Title: Sus scrofa UTRN (Utrophin) [K9J6K2]

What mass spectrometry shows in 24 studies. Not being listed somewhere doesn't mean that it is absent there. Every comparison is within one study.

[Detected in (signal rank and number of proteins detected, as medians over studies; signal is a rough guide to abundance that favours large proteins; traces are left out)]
- endometrium | rank 84 of 5100 (1 study)
- anterior pituitary cells | rank 120 of 6400 (1 study)
- lung lower lobe | rank 290 of 3200 (1 study)
- lung upper lobe | rank 280 of 2900 (1 study)
- granulosa cells | rank 340 of 3100 (1 study)
- pancreatic ductal organoids | rank 950 of 8300 (1 study)
- lung | rank 730 of 4200 (2 studies, 250 to 1200)
- lung | rank 760 of 4600 (1 study)
- skeletal muscle | rank 630 of 3000 (1 study)
- breast | rank 570 of 2200 (1 study)
- glomerulus | rank 460 of 1400 (1 study)
- airway leukocytes | rank 650 of 2400 (1 study)
- right atrium | rank 980 of 5200 (1 study)
- left atrium | rank 1000 of 5200 (1 study)
- pancreas | rank 1100 of 6500 (2 studies, 1100 to 1200)
- vocal fold | rank 620 of 1600 (1 study)
- left ventricle | rank 1200 of 5000 (1 study)
- right ventricle | rank 1300 of 5000 (1 study)
- longissimus dorsi muscle | rank 1300 of 5100 (1 study)
- kidney | rank 1100 of 3300 (1 study)
- small intestine submucosa | rank 800 of 1300 (1 study)
- stomach fundus | rank 1200 of 2400 (1 study)
- stomach pylorus | rank 1400 of 3000 (1 study)
- fermented sausage (Sus scrofa with Lactococcus lactis) | rank 1200 of 1900 (1 study)
- heart | rank 1500 of 2400 (1 study)
- duodenum | rank 2000 of 3500 (1 study)
- cecum | rank 2000 of 3500 (1 study)
- distal colon | rank 1900 of 3200 (1 study)
- ileum | rank 2000 of 3300 (1 study)
- caudate nucleus | rank 2600 of 5100 (1 study)
- liver | rank 2700 of 5600 (1 study)
- heart left ventricle | rank 2400 of 3500 (1 study)

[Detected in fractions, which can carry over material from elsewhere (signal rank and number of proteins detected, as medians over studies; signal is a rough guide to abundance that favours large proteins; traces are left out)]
- gastric parietal cells, stimulation-associated vesicles | rank 280 of 2400 (1 study)
- gastric parietal cells, tubulovesicles | rank 330 of 2400 (1 study)
- breast, decellularized extracellular matrix | rank 360 of 1300 (1 study)

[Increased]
- Duchenne muscular dystrophy model (DMD exon 52 deletion) vs wild type, in skeletal muscle (tibialis cranialis) of 3.5-month-old pigs: 1.6× (n=3)

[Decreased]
- 6 months vs 0 months old, large-body Lijiang pigs, in longissimus dorsi muscle of large-body Lijiang pigs: 1.8× (n=3)